Saccharomyces cerevisiae FAR8 Factor arrest protein 8 [Q05040]

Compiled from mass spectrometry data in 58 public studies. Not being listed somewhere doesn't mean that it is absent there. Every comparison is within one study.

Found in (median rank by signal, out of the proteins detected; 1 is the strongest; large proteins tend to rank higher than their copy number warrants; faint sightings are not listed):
meiotic cells: no. 1100 of 2600 (1 study)
cultured cells: no. 1700 of 3600 (50 studies, middle half 1400 to 2000)

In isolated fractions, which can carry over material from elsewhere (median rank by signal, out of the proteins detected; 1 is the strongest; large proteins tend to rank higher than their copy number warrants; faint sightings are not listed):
cultured cells, ER membranes, Rtn1 immunoisolation: no. 190 of 1600 (1 study)
cultured cells, ER membranes, Elo3 immunoisolation: no. 320 of 2100 (1 study)
cultured cells, 3,000 g pellet: no. 680 of 3900 (1 study)
cultured cells, 6,000 g pellet: no. 710 of 4000 (1 study)
cultured cells, 1,000 g pellet: no. 700 of 3900 (1 study)
cultured cells, vacuoles: no. 610 of 2100 (1 study)
cultured cells, crude membranes: no. 980 of 3500 (1 study)
cultured cells, 12,000 g pellet: no. 1000 of 3600 (1 study)
cultured cells, mitochondria: no. 1100 of 4100 (1 study)

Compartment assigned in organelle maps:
endoplasmic reticulum: yeast cells

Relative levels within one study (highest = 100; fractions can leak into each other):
fractions of cultured cells: ER membranes, Rtn1 immunoisolation 100, crude membranes 12, whole 7, carbonate-washed membranes 5
fractions of cultured cells: 3,000 g pellet 100, 1,000 g pellet 92, 6,000 g pellet 89, 12,000 g pellet 39, down to cytosol 2

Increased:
tunicamycin (4 h) vs untreated, in wild-type Saccharomyces cerevisiae cells grown in SCD medium: 2.1x (n=4)
tunicamycin (4 h) vs untreated, in rpn4 deletion cells, in wild-type Saccharomyces cerevisiae cells grown in SCD medium: 1.6x (n=4)
nitrogen limitation (C/N 115) vs carbon limitation, in Saccharomyces cerevisiae chemostat cultures at dilution rate 0.2 per hour: 1.8x (n=2)
Hsf1 depletion with Msn2/Msn4 deletion vs wild type, at 37 °C for 60 min, in Saccharomyces cerevisiae cells: 6.9x (n=2)

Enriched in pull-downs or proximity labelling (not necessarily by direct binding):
Mcm4-GFP pull-down vs untagged control, both untreated, in GFP-trap pull-downs from Saccharomyces cerevisiae W303 cells: quantified only in Mcm4-GFP, untreated (n=4)
Mcm4-GFP pull-down vs untagged control, both with MMS, in GFP-trap pull-downs from Saccharomyces cerevisiae W303 cells: quantified only in Mcm4-GFP, MMS (n=3)
Pwp2-GFP pull-down vs GFP alone, both with empty vector, in GFP-Trap pull-downs from baker's yeast cells: quantified only in Pwp2 ev (n=4)
Pwp2-GFP pull-down vs GFP alone, both with b2-DHFR clogger induced, in GFP-Trap pull-downs from baker's yeast cells: 2.1x (n=4)

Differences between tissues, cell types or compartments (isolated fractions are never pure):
Elo3-isolated ER membranes vs whole cell lysate, in Saccharomyces cerevisiae cells expressing Elo3 bait grown in SCD complete medium: 4.9x higher (n=3)
Rtn1-isolated ER membranes vs whole cell lysate, in Saccharomyces cerevisiae cells expressing Rtn1 bait grown in SCD complete medium: 4x higher (n=3)

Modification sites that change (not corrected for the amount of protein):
S115 phosphorylation (Q05040): heat shock vs exponential growth, both untreated, in Saccharomyces cerevisiae cells grown in SD medium: 2.8x lower (n=3)
S115 phosphorylation (Q05040): nitrogen starvation vs exponential growth, wild type, in Saccharomyces cerevisiae wild-type cells grown in synthetic dextrose complete medium: 5.9x higher (n=6)
S163 phosphorylation (Q05040): rim15 deletion vs wild type, both treated with rapamycin for 1 h, in Saccharomyces cerevisiae cells grown in synthetic dextrose complete medium: 2.8x higher (n=3)
S167 phosphorylation (Q05040): rim15 deletion vs wild type, both treated with rapamycin for 1 h, in Saccharomyces cerevisiae cells grown in synthetic dextrose complete medium: 2.2x higher (n=3)
S167 phosphorylation (Q05040): starvation vs exponential growth, in Saccharomyces cerevisiae BY4741 cells: 5.4x higher (n=2)
T132 phosphorylation (Q05040): 8 days of starvation vs exponential growth, both untreated, in Saccharomyces cerevisiae cells grown in SD medium: quantified only in day 8 untreated (n=3)